Chlamydomonas reinhardtii CHLRE_10g443250v5 (T-complex protein 1 subunit gamma)

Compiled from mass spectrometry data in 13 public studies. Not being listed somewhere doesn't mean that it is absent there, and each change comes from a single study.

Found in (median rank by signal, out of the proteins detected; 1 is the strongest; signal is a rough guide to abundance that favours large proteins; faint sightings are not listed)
* cultured cells; #570 of 2600 (11 studies, middle half 460 to 670)

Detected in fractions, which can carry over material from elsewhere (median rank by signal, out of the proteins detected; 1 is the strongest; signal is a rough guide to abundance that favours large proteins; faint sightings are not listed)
* cultured cells, membranes; #150 of 1800 (1 study)
* cultured cells, thylakoids; #610 of 2200 (1 study)